== EDIL3 (EGF like repeats and discoidin domains 3), Macaca fascicularis ==

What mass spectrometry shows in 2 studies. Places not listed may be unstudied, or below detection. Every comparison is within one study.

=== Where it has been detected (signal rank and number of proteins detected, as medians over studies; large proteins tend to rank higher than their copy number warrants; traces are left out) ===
- spinal cord [rank 2300 of 5200 (1 study)]
- cerebral cortex [rank 2600 of 5300 (1 study)]

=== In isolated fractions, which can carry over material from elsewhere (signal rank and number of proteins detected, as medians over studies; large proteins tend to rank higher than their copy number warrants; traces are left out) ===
- cerebral cortex, synaptosomes [rank 2000 of 7900 (1 study)]